**Ras-related GTP-binding protein (RRAGC), Macaca fascicularis [A0A7N9CY96]**

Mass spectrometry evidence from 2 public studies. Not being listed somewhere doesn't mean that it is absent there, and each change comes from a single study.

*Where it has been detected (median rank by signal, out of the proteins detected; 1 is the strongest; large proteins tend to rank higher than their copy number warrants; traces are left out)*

cerebral cortex — #2300 of 5300 (1 study)
spinal cord — #2500 of 5200 (1 study)

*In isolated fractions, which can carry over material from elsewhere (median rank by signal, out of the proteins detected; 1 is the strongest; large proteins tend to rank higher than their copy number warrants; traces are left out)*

cerebral cortex, synaptosomes — #1700 of 7900 (1 study)